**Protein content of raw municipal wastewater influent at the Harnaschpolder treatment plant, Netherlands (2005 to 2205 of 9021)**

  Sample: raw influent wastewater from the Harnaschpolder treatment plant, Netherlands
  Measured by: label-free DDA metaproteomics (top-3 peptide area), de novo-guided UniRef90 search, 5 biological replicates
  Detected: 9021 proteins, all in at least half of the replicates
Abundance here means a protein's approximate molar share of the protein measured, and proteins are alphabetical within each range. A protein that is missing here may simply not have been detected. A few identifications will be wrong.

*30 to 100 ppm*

| id | protein name | organism |
| --- | --- | --- |
| 12s globulin | 12s globulin | Avena sativa |
| A0A0M4GVT8 | OmpA-like domain-containing protein |  |
| A0A0Q5UJB4 | Large ribosomal subunit protein uL22 |  |
| A0A1C6ED40 | Enolase |  |
| A0A1V0HQ32 | Chaperonin GroEL |  |
| A0A2N6G1R8 | Nitrite reductase |  |
| A0A2U0E3A6 | SusC/RagA family TonB-linked outer membrane protein |  |
| A0A3C0IIW5 | Dockerin domain-containing protein |  |
| A0A3P1VY01 | Aldehyde-alcohol dehydrogenase |  |
| A0A494TCR0 | Membrane protein insertase YidC |  |
| A0A494TCS7 | Phosphomannomutase / phosphoglucomutase |  |
| A0A4D4JE46 | RRM domain-containing protein |  |
| A0A4Q0ZTE9 | 4-hydroxy-tetrahydrodipicolinate reductase |  |
| A0A5P0UTL3 | Lipoprotein |  |
| A0A6N9P242 | Carbohydrate ABC transporter substrate-binding protein |  |
| A0A7V7X0U2 | Chaperonin GroEL |  |
| A0A7X7B376 | Multifunctional fusion protein |  |
| A0A7X8J264 | Elongation factor Tu |  |
| A0A924V146 | Isocitrate lyase |  |
| A0A947H1W9 | Hsp70 family protein |  |
| A0A9D5LR32 | DNA-directed RNA polymerase subunit beta' |  |
| A0AA43I5I7 | Fructose-bisphosphate aldolase class II |  |
| A0AA95E2J0 | Aconitate hydratase B |  |
| A0AAC9CCB7 | 50S ribosomal protein L22 |  |
| acnB | Aconitate hydratase B | Acinetobacter baylyi |
| ACRYA_0787 | Phosphomannomutase / phosphoglucomutase | Aliarcobacter cryaerophilus |
| ALIPUT_02266 | Thioredoxin domain-containing protein | Alistipes putredinis |
| apr | Subtilisin BPN' | Bacillus amyloliquefaciens |
| araA | L-arabinose isomerase | Pseudobutyrivibrio xylanivorans |
| ASKIR_0960 | Peroxiredoxin | Aliarcobacter skirrowii |
| AVENP_2539 | CoA ester lyase | Arcobacter venerupis |
| BDD18_3216 | Catalase | Acidovorax temperans |
| BHF72_0885 | 4-alpha-glucanotransferase | Cloacibacterium normanense |
| BHF72_0981 | OmpA family protein | Cloacibacterium normanense |
| BHF72_1759 | Uridine phosphorylase | Cloacibacterium normanense |
| BJN41_03290 | TolC family outer membrane protein | Acinetobacter towneri |
| BWK72_01025 | OmpA-like domain-containing protein | Rhodoferax ferrireducens |
| C3RBM1 | Glutamate dehydrogenase |  |
| C4N26_11515 | ABC transporter substrate-binding protein | Faecalibacterium prausnitzii |
| C6570_02140 | Catalase | Ottowia oryzae |
| capA | Cold shock protein CapA | Pseudomonas fragi |
| capB_1 | CapB_1 protein | Pseudomonas fluorescens |
| CJ668_04270 | Flagellar biosynthesis protein FliW | Aliarcobacter cryaerophilus |
| CJ669_10300 | Phospho-sugar mutase | Aliarcobacter cryaerophilus |
| CJ670_00600 | Outer membrane protein beta-barrel domain-containing protein | Aliarcobacter cryaerophilus |
| CJ673_08055 | Major outer membrane protein | Aliarcobacter cryaerophilus |
| CJ673_11290 | Phospho-sugar mutase | Aliarcobacter cryaerophilus |
| CK820_G0047056 | FLG isoform 1 | Pan troglodytes |
| clpB | Chaperone protein ClpB | Acinetobacter brisouii |
| COL1A2 | Collagen alpha-2(I) chain | Gallus gallus |
| CP963_11175 | Cold-shock protein | Arcobacter cloacae |
| CSV | Vicilin | Theobroma cacao |
| D4Z93_07135 | Glutamate dehydrogenase | Clostridium fermenticellae |
| dapA | 4-hydroxy-tetrahydrodipicolinate synthase | Aliarcobacter cryaerophilus |
| dnaK | Chaperone protein DnaK | Tolumonas auensis |
| DW916_12845 | IMP cyclohydrolase | Segatella copri |
| DWV76_15480 | Fimbrial subunit protein C-terminal domain-containing protein | Segatella copri |
| E7272_06490 | ABC transporter substrate-binding protein | Pseudobutyrivibrio ruminis |
| efp | Elongation factor P | Subdoligranulum variabile |
| etfA | Electron transfer flavoprotein subunit alpha | Acinetobacter johnsonii |
| EUBREC_0736 | Electron transfer flavoprotein small subunit | Agathobacter rectalis |
| F7D25_11220 | 4-O-beta-D-mannosyl-D-glucose phosphorylase | Segatella copri |
| F994_00493 | Porin domain-containing protein | Acinetobacter bohemicus |
| FABP5 | Fatty acid-binding protein 5 | Homo sapiens |
| FLG | Truncated profilaggrin | Homo sapiens |
| fliW | Flagellar assembly protein FliW | Aliarcobacter cryaerophilus |
| fliW | Flagellar assembly protein FliW | Arcobacter sp. AZ-2023 |
| frdC | Fumarate reductase cytochrome b subunit | Arcobacter suis |
| G2HT66 | Fumarate reductase cytochrome b subunit |  |
| G2HYZ9 | Elongation factor Tu |  |
| gdhA | Glutamate dehydrogenase | Faecalibacterium prausnitzii |
| gdhB | Glutamate dehydrogenase | Phocaeicola vulgatus |
| glnA | Glutamine synthetase | Acinetobacter baylyi |
| groEL | Chaperonin GroEL | Tolumonas auensis |
| hcp | Hydroxylamine reductase | Senegalia massiliensis |
| I3842_04G186000 | Cupin type-1 domain-containing protein | Carya illinoinensis |
| J2YQR3 | Cold shock protein |  |
| KRT77 | Keratin, type II cytoskeletal 1b | Homo sapiens |
| L195_g026910 | ATP synthase subunit alpha | Trifolium pratense |
| leuC | 3-isopropylmalate dehydratase large subunit | Aliarcobacter butzleri |
| LOC111460434 | 11S globulin subunit beta-like | Cucurbita moschata |
| NGX11_00905 | Flagellar assembly protein FliW | Aliarcobacter cryaerophilus |
| nifJ | Pyruvate:ferredoxin oxidoreductase | Senegalia massiliensis |
| P02604 | Myosin light chain 1, skeletal muscle isoform | Gallus gallus |
| P20347 | Cysteine protease inhibitor 1 | Solanum tuberosum |
| P29599 | Subtilisin BL | Lederbergia lenta |
| ppa | Inorganic pyrophosphatase | Acinetobacter bohemicus |
| ppa | Inorganic pyrophosphatase | Parazoarcus communis |
| ppiB | Peptidyl-prolyl cis-trans isomerase | Aeromonas salmonicida |
| PREVCOP_06472 | Uncharacterized protein | Segatella copri |
| PSAP | Prosaposin | Homo sapiens |
| purH | Bifunctional purine biosynthesis protein PurH | Arcobacter sp. AZ-2023 |
| purH | AICAR transformylase / IMP cyclohydrolase | Aliarcobacter skirrowii |
| Q05331 | Profilaggrin | Homo sapiens |
| Q767_12730 | Cell envelope biogenesis protein OmpA | Flavobacterium enshiense |
| R5PAH0 | Large ribosomal subunit protein uL14 |  |
| R5V1N3 | Endoglucanase |  |
| R7KVK3 | Chaperone protein DnaK |  |
| RBATCC27255_01962 | Uncharacterized protein | Ruminococcus bromii |
| rbcL | Ribulose bisphosphate carboxylase large chain | Rosa xanthina |
| rbcL | Ribulose bisphosphate carboxylase large chain | Spiraea splendens |
| rbcL | Ribulose bisphosphate carboxylase large chain | Leucosidea sericea |
| RJG51_02080 | Phosphomannomutase/phosphoglucomutase | Arcobacter sp. AZ-2023 |
| RJG54_06695 | Phosphomannomutase/phosphoglucomutase | Arcobacter sp. AZ-2023 |
| RJG58_08525 | Phosphomannomutase/phosphoglucomutase | Arcobacter sp. AZ-2023 |
| RMQ68_04640 | Phosphomannomutase/phosphoglucomutase | Arcobacter sp. AZ-2023 |
| RNASE2 | Non-secretory ribonuclease | Homo sapiens |
| rplA | 50S ribosomal protein L1 | Arcobacter aquimarinus |
| rplD | Large ribosomal subunit protein uL4 | Rhodoferax sediminis |
| rplL | Large ribosomal subunit protein bL12 | Alistipes shahii |
| rplN | Large ribosomal subunit protein uL14 | Acinetobacter baylyi |
| rplP | Large ribosomal subunit protein uL16 | Acinetobacter gerneri |
| rplV | Large ribosomal subunit protein uL22 | Flavobacterium columnare |
| rpmB | Large ribosomal subunit protein bL28 | Pseudomonas fluorescens |
| rpmB | Large ribosomal subunit protein bL28 | Ectopseudomonas mendocina |
| rpmC | Large ribosomal subunit protein uL29 | Aeromonas sobria |
| rpoA | DNA-directed RNA polymerase subunit alpha | Acinetobacter baylyi |
| rpoC | DNA-directed RNA polymerase beta' subunit | Arcobacter suis |
| rpsA | 30S ribosomal protein S1 | Galliscardovia ingluviei |
| rpsA | 30S ribosomal protein S1 | Bifidobacterium pullorum |
| rpsD | Small ribosomal subunit protein uS4 | Aeromonas caviae |
| rpsH | Small ribosomal subunit protein uS8 | Acinetobacter baylyi |
| rpsM | Small ribosomal subunit protein uS13 | Bacteroides coprosuis |
| sodB | Superoxide dismutase | Bacteroides uniformis |
| Sterm_0624 | NADH dehydrogenase (Quinone) | Sebaldella termitidis |
| tpiA | Triosephosphate isomerase | Clostridium niameyense |
| tuf | Elongation factor Tu | Stakelama tenebrarum |
| tuf | Elongation factor Tu | Laribacter hongkongensis |
| ugpC | Sugar ABC transporter ATP-binding protein | Ruthenibacterium lactatiformans |
| UniRef100_UPI0005A759CC | dihydrolipoyl dehydrogenase |  |
| UniRef100_UPI000826464B | bifunctional phosphoribosylaminoimidazolecarboxamide formyltransferase/IMP cyclohydrolase |  |
| UniRef100_UPI000830E0D1 | bifunctional phosphoribosylaminoimidazolecarboxamide formyltransferase/IMP cyclohydrolase |  |
| UniRef100_UPI000D0189A7 | phosphomannomutase/phosphoglucomutase |  |
| UniRef100_UPI000E527297 | NADP-specific glutamate dehydrogenase |  |
| UniRef100_UPI00100B3210 | bifunctional phosphoribosylaminoimidazolecarboxamide formyltransferase/IMP cyclohydrolase |  |
| UniRef100_UPI00112F0C7C | phosphomannomutase/phosphoglucomutase |  |
| UniRef100_UPI00112F2705 | phosphomannomutase/phosphoglucomutase |  |
| UniRef100_UPI00112F454C | flagellar assembly protein FliW |  |
| UniRef100_UPI00112F757D | phosphomannomutase/phosphoglucomutase |  |
| UniRef100_UPI0011DFAAE7 | phosphomannomutase/phosphoglucomutase |  |
| UniRef100_UPI0011DFE9D1 | phosphomannomutase/phosphoglucomutase |  |
| UniRef100_UPI00164A482B | phosphomannomutase/phosphoglucomutase |  |
| UniRef100_UPI001653F442 | phosphomannomutase/phosphoglucomutase |  |
| UniRef100_UPI0018764487 | NADP-specific glutamate dehydrogenase |  |
| UniRef100_UPI0021B17345 | phosphomannomutase/phosphoglucomutase |  |
| UniRef100_UPI0021B19F35 | phosphomannomutase/phosphoglucomutase |  |
| UniRef100_UPI0021B1E10A | phosphomannomutase/phosphoglucomutase |  |
| UniRef100_UPI0021B24850 | phosphomannomutase/phosphoglucomutase |  |
| UniRef100_UPI0021B37D83 | phosphomannomutase/phosphoglucomutase |  |
| UniRef100_UPI0021B43B7E | flagellar assembly protein FliW |  |
| UniRef100_UPI0021B450BD | phosphomannomutase/phosphoglucomutase |  |
| UniRef100_UPI0021B4F289 | major outer membrane protein |  |
| UniRef100_UPI0021B5A93A | phosphomannomutase/phosphoglucomutase |  |
| UniRef100_UPI0021B5C4E5 | bifunctional phosphoribosylaminoimidazolecarboxamide formyltransferase/IMP cyclohydrolase |  |
| UniRef100_UPI0021B5F194 | phosphomannomutase/phosphoglucomutase |  |
| UniRef100_UPI0021B5F35B | phosphomannomutase/phosphoglucomutase |  |
| UniRef100_UPI0021B5F7A3 | flagellar assembly protein FliW |  |
| UniRef100_UPI0021B6477E | phosphomannomutase/phosphoglucomutase |  |
| UniRef100_UPI0021B6B0D6 | bifunctional phosphoribosylaminoimidazolecarboxamide formyltransferase/IMP cyclohydrolase |  |
| UniRef100_UPI0021B6BF61 | flagellar assembly protein FliW |  |
| UniRef100_UPI0022E483FE | NADP-specific glutamate dehydrogenase |  |
| UniRef100_UPI0023C936A5 | NADP-specific glutamate dehydrogenase |  |
| UniRef100_UPI00260C22A2 | nitrite reductase |  |
| UniRef100_UPI0029AAFEC2 | bifunctional phosphoribosylaminoimidazolecarboxamide formyltransferase/IMP cyclohydrolase |  |
| UniRef100_UPI0029BAB169 | bifunctional phosphoribosylaminoimidazolecarboxamide formyltransferase/IMP cyclohydrolase |  |
| UniRef100_UPI0029BB0A9E | bifunctional phosphoribosylaminoimidazolecarboxamide formyltransferase/IMP cyclohydrolase |  |
| UniRef100_UPI0029BD042F | bifunctional phosphoribosylaminoimidazolecarboxamide formyltransferase/IMP cyclohydrolase |  |
| UniRef90_UPI0001BEF2DA | Fab 537-10D heavy chain |  |
| UniRef90_UPI00073D1B20 | phosphoporin PhoE |  |
| UniRef90_UPI0007775BE1 | keratin type II cytoskeletal 6C-like |  |
| UniRef90_UPI0009A83F2C | flagellin |  |
| UniRef90_UPI000A41D5FC | fimbrial protein |  |
| UniRef90_UPI000F78E767 | hypothetical protein |  |
| UniRef90_UPI0012DF09ED | hypothetical protein |  |
| UniRef90_UPI00145F7013 | hypothetical protein |  |
| UniRef90_UPI00149061D9 | porin Omp33-36 |  |
| UniRef90_UPI00165DABDD | transferrin-binding protein-like solute binding protein |  |
| UniRef90_UPI00165EBE5C | SUBTILISIN BPN' |  |
| UniRef90_UPI0018E86A18 | hypothetical protein |  |
| UniRef90_UPI00191A7B0B | isocitrate lyase |  |
| UniRef90_UPI00191B24AD | citrate synthase |  |
| UniRef90_UPI001BD258F4 | 3-hydroxyacyl-CoA dehydrogenase NAD-binding domain-containing protein |  |
| UniRef90_UPI001CEE081A | Non-secretory ribonuclease |  |
| UniRef90_UPI001EDF2BF7 | ribulose-1 5-bisphosphate carboxylase/oxygenase large subunit |  |
| UniRef90_UPI001EFF5DF9 | S100P-ANXA2 chimera |  |
| UniRef90_UPI001F12C5A7 | ribulose-1 5-bisphosphate carboxylase/oxygenase large subunit |  |
| UniRef90_UPI00201813E5 | starch-binding protein |  |
| UniRef90_UPI002113B0CB | SusC/RagA family TonB-linked outer membrane protein |  |
| UniRef90_UPI0021B4F289 | major outer membrane protein |  |
| UniRef90_UPI00242D361C | hypothetical protein |  |
| UniRef90_UPI0024467726 | hypothetical protein |  |
| UniRef90_UPI0025829D85 | porin |  |
| UniRef90_UPI0026EE7F0A | hypothetical protein |  |
| UniRef90_UPI0027D3001A | extracellular solute-binding protein |  |
| UniRef90_UPI0027E21AFB | triose-phosphate isomerase |  |
| UniRef90_UPI002898E0DC | cell surface protein |  |
| UniRef90_UPI00293985FD | glycosidase |  |
| UniRef90_UPI00294ADEFF | Mfa1 family fimbria major subunit |  |
| UniRef90_UPI002C3A40F2 | pyridoxal phosphate-dependent aminotransferase |  |
| UniRef90_UPI00301A01E9 | Sec-dependent nitrous-oxide reductase |  |
| ZRA01_17370 | 2-keto-4-pentenoate hydratase | Zoogloea ramigera |